**Metabolites in leaves of in vitro-grown wild-type hybrid aspen (Populus tremula × P. tremuloides T89)**

Shoot tips of the hybrid aspen clone T89 were grown on sterile culture medium, and their leaves were harvested, freeze-dried and extracted in methanol, chloroform and water. The extracts were chemically derivatized and analysed by gas chromatography–mass spectrometry, which detects small polar metabolites such as sugars, organic acids and amino acids. These unstressed wild-type plants were the baseline in a study of drought-like stress and stress-related transgenes in poplar.

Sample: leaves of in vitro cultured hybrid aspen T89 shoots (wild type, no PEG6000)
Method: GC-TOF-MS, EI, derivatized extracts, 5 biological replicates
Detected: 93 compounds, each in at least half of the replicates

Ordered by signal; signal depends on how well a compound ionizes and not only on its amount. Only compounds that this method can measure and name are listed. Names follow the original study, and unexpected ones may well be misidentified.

Sucrose; myo-Inositol; Phosphoric acid; Glucose; Succinic acid; Malic acid; Pyroglutamic acid; Palmitic acid; Threonic acid; Glucuronic acid; Proline; Quinic acid; Putrescine; Fructose; Cholesterol; Aspartic acid; Citric acid; Isocitric acid; Alanine; beta-Sitosterol.
Saccharic acid; Ribitol; Lumichrome; Maltose; 1-Caffeoylquinic acid; Threonine; alpha-Linolenic acid; Lactic acid; Glyceric acid; Linoleic acid; Threonic acid-1,4-lactone; Glutamine; Shikimic acid; Chlorogenic acid; Erythritol; Tryptamine; Glucose 6-phosphate; Ribose; Dihydrouracil; Galactonic acid.
2-Oxoglutaric acid; Valine; Glutamic acid; Fumaric acid; Cysteine; Arginine; 3-Caffeoylquinic acid; Arabinose; Pipecolic acid; Glucuronolactone; Glycine; Ornithine; Urea; Phenylalanine; Benzoic acid; Galactinol; 4-Aminobutyric acid; Caffeic acid; 3-Aminopiperidin-2-one; Tryptophan.
Isoleucine; Pyruvic acid; Catechin; Phenethylamine; Itaconic acid; Glycolic acid; Homoserine; Suberic acid; 1,3-Diaminopropane; Leucine; Methionine; Glycerol; Cystine; Tyrosine; Malonic acid; alpha-Tocopherol; Aconitic acid; Lysine; Nicotinic acid; Asparagine.
Raffinose; beta-Alanine; Heptacosane; Serotonin; Spermidine; 1-Aminocyclopropanecarboxylic acid; Fructose 6-phosphate; Histidine; Gluconic acid; Trehalose; Glutaric acid; Cellotriose; Sinapic acid.

Soluble sugars and sugar alcohols lead the list, with sucrose, myo-inositol and glucose followed by the organic acids succinate and malate. Shoots grown in vitro take up sugar from the medium, which may raise their sucrose and hexose levels relative to soil-grown trees.